Title: Zea mays LOC542321 Chlorophyll a-b binding protein, chloroplastic

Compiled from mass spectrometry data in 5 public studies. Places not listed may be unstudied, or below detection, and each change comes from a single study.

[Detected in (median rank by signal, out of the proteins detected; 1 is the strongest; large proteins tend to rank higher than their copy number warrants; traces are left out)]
• leaf  rank 73 of 1500 (3 studies, 27 to 180)
• leaf (Zea mays with Bipolaris maydis)  rank 190 of 680 (1 study)

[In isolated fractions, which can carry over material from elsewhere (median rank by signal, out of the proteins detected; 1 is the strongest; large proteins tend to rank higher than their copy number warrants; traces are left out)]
• leaf, depleted of abundant proteins  rank 460 of 2100 (1 study)

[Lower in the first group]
• leaves of popcorn maize seedlings of the osmotic-tolerant inbred line 1824-2 | PEG osmotic stress vs control in tolerant line | 7.4× (n=3)
• leaves of popcorn maize seedlings of the osmotic-sensitive inbred line 1877-3 | PEG osmotic stress vs control in sensitive line | 14× (n=3)